# Cricetulus griseus Ccdc86 Coiled-coil domain-containing protein 86 [G3IE01]

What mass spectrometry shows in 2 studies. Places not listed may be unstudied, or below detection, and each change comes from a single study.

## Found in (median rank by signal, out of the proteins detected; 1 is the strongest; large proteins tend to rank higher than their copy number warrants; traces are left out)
• CHO-K1GS cells [rank 1200 of 4700 (1 study)]
• CHO-K1 cells [rank 2500 of 5000 (2 studies, 1600 to 3500)]

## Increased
• temperature shift to 31 °C (24 h after shift) vs 37 °C control — monoclonal antibody-producing CHO-K1 cells grown in serum-free suspension culture — 1.5x (n=3)